## groEL2 Chaperonin GroEL 2, Streptomyces coelicolor [Q9KXU5]

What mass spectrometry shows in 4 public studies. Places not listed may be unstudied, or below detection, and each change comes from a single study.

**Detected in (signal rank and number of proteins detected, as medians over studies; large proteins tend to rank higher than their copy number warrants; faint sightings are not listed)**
* cultured cells [#5 of 2000 (3 studies, 3 to 23)]

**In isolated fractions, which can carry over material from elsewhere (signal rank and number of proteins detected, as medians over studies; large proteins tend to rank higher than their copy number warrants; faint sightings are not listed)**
* cultured cells, 70S ribosome fraction [#97 of 390 (1 study)]

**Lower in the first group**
* tetracycline (0.25 µg/ml, 2 h) vs untreated, in wild type [70S ribosome fractions from wild-type Streptomyces coelicolor A3(2) cells]: 1.6-fold (n=4)